Title: At4g13860 – RNA-binding (RRM/RBD/RNP motifs) family protein, Arabidopsis thaliana [AT4G13860]

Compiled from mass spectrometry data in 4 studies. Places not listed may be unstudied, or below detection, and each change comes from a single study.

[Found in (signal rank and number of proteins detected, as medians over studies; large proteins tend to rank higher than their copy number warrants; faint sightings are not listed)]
  root | #2200 of 7600 (3 studies, 1800 to 2600)

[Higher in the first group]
  Arabidopsis thaliana Col-0 plants; carbon starvation vs control with carbon: 1.8-fold (n=4)
  Arabidopsis thaliana Col-0 plants; nitrogen starvation vs control with nitrogen: 4.7-fold (n=4)
  Arabidopsis thaliana plants; nitrogen starvation vs control with nitrogen, in atg5 knockout: 2.6-fold (n=4)
  Arabidopsis thaliana plants; nitrogen starvation vs control with nitrogen, in atg7 knockout: 2.3-fold (n=4)
  Arabidopsis thaliana plants; nitrogen starvation vs control with nitrogen, in atg8 nine-gene mutant: 2.1-fold (n=4)

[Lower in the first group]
  roots of 11-day-old Arabidopsis thaliana seedlings; 10 mM KNO3 vs 1 mM KNO3, in Col-0 wild type: 2.2-fold (n=4)
  roots of 11-day-old Arabidopsis thaliana seedlings; 10 mM KNO3 vs 1 mM KNO3, in nlp7 mutant: 1.8-fold (n=4)